## Raly, RNA-binding protein Raly-like protein in Cricetulus griseus [A0A061HXV6]

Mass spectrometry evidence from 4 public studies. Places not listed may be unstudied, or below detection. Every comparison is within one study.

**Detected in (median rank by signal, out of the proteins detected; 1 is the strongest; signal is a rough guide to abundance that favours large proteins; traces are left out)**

- CHO-K1GS cells — no. 340 of 4700 (1 study)
- CHO cells — no. 370 of 1100 (1 study)
- CHO-K1 cells — no. 800 of 4400 (3 studies, 750 to 960)

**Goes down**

- concentrated feed (hyperosmolality) vs control medium addition, day 6 — CHO DP-12 cells in fed-batch suspension culture, day 6 — 1.7x (n=4)
- concentrated feed (hyperosmolality) vs control medium addition, day 8 — CHO DP-12 cells in fed-batch suspension culture, day 8 — 2.3x (n=4)